== Rhodotorula toruloides Methylenetetrahydrofolate reductase (RHTO_04196) ==

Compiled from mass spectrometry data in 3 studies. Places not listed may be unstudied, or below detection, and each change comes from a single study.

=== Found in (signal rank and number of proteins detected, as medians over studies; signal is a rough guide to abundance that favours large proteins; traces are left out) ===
cultured cells | #500 of 2800 (3 studies, 250 to 960)

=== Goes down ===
Rhodotorula toruloides CBS 14 cells grown in batch bioreactor cultures under nitrogen limitation | xylose vs glucose as sole carbon source | 2.3× (n=3)
Rhodotorula toruloides cells grown on xylose in batch bioreactors | 168 h late stationary phase vs 48 h exponential phase | 1.7× (n=3)
Rhodotorula toruloides CCT 7815 cells grown in batch bioreactors in chemically defined mineral medium | xylose vs glucose as carbon source, exponential phase | 12× (n=2)